== ELMO domain-containing protein 3 (ELMOD3) in Homo sapiens ==

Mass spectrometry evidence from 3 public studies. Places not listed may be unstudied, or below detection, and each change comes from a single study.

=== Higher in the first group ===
• in vitro differentiated human SGBS adipocytes; rosiglitazone vs DMSO (4 days): 2.3-fold (n=4)
• in vitro differentiated human SGBS adipocytes; 10 µM TBBPS vs DMSO (4 days): 1.7-fold (n=4)
• in vitro differentiated human SGBS adipocytes; 10 µM TCBPS vs DMSO (4 days): 2-fold (n=4)
• in vitro differentiated human SGBS adipocytes; rosiglitazone vs DMSO (8 days): 2.3-fold (n=3)

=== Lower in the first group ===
• in vitro differentiated human SGBS adipocytes; 10 µM TBBPA vs DMSO (8 days): quantified only in DMSO 8 days (n=4)
• in vitro differentiated human SGBS adipocytes; 10 µM TCBPA vs DMSO (8 days): 2.5-fold (n=4)

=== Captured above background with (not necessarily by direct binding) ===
• BirA*-FLAG bait BioID streptavidin pull-downs from human Flp-In T-REx 293 cells; Kir2.1 wild-type BioID vs transmembrane control BioID: quantified only in Kir2.1 WT (n=3)

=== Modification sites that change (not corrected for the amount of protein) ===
• S7 phosphorylation (Q96FG2): human OVCAR5 ovarian cancer cells; cisplatin for 24 h vs untreated, V5 control cells: quantified only in V5 untreated (n=4)
• S7 phosphorylation (Q96FG2): human OVCAR5 ovarian cancer cells; cisplatin for 24 h vs untreated, V5-CT45 cells: quantified only in CT45 untreated (n=4)